== Gallus gallus RIF1 – Telomere-associated protein RIF1 ==

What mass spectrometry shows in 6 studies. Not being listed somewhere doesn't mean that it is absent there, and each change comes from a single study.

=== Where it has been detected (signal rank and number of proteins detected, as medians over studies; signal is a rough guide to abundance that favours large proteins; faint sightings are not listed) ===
bursa of Fabricius (Gallus gallus with Reticuloendotheliosis virus)	rank 300 of 5600 (1 study)
midbrain	rank 910 of 5800 (1 study)
DT40 cells	rank 960 of 5100 (2 studies, 810 to 1100)
chondrogenic micromass culture	rank 3700 of 5900 (1 study)

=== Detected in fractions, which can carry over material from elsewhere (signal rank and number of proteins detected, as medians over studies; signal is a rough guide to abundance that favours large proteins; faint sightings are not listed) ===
DT40 cells, chromatin	rank 590 of 4200 (1 study)

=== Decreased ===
day 15 vs day 1 of chondrogenic culture — chondrogenic micromass cultures from chicken embryonic limb bud chondroprogenitor cells — quantified only in Day 1 (n=3)
day 6 vs day 1 of chondrogenic culture — chondrogenic micromass cultures from chicken embryonic limb bud chondroprogenitor cells — quantified only in Day 1 (n=3)

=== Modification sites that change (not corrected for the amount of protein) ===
S1353 phosphorylation (E1C2U2): 4 h incubation at 37.8 °C vs diapause — chicken embryos (blastoderm) — 1.3× lower (n=3)
S1372+S1373 phosphorylation (E1C2U2): cold storage at 16 °C for 1 day vs fresh — chicken embryos (blastoderm) — 1.3× lower (n=3)
S1372+S1373 phosphorylation (E1C2U2): diapause (cold storage at 16 °C for about a week) vs fresh — chicken embryos (blastoderm) — 1.3× lower (n=3)
S1372+S1373 phosphorylation (E1C2U2): 4 h incubation at 37.8 °C vs diapause — chicken embryos (blastoderm) — 1.6× higher (n=3)
S1373 phosphorylation (E1C2U2): cold storage at 16 °C for 1 day vs fresh — chicken embryos (blastoderm) — 1.7× lower (n=3)
S1373 phosphorylation (E1C2U2): diapause (cold storage at 16 °C for about a week) vs fresh — chicken embryos (blastoderm) — 1.6× lower (n=3)
S1373 phosphorylation (E1C2U2): 4 h incubation at 37.8 °C vs diapause — chicken embryos (blastoderm) — 1.9× higher (n=3)
S2027+S2029 phosphorylation (E1C2U2): 4 h incubation at 37.8 °C vs diapause — chicken embryos (blastoderm) — 1.4× higher (n=3)
S2051 phosphorylation (E1C2U2): 4 h incubation at 37.8 °C vs diapause — chicken embryos (blastoderm) — 1.6× higher (n=3)
S2086 phosphorylation (E1C2U2): diapause (cold storage at 16 °C for about a week) vs fresh — chicken embryos (blastoderm) — 1.3× lower (n=3)
S2086 phosphorylation (E1C2U2): 4 h incubation at 37.8 °C vs diapause — chicken embryos (blastoderm) — 1.6× higher (n=3)
S2138 phosphorylation (E1C2U2): 4 h incubation at 37.8 °C vs diapause — chicken embryos (blastoderm) — 1.3× higher (n=3)
T1402 phosphorylation (E1C2U2): diapause (cold storage at 16 °C for about a week) vs fresh — chicken embryos (blastoderm) — 1.8× lower (n=3)
T1402 phosphorylation (E1C2U2): 4 h incubation at 37.8 °C vs diapause — chicken embryos (blastoderm) — 2.3× higher (n=3)
T1534 phosphorylation (E1C2U2): diapause (cold storage at 16 °C for about a week) vs fresh — chicken embryos (blastoderm) — 2× lower (n=3)
T1534 phosphorylation (E1C2U2): 4 h incubation at 37.8 °C vs diapause — chicken embryos (blastoderm) — 3× higher (n=3)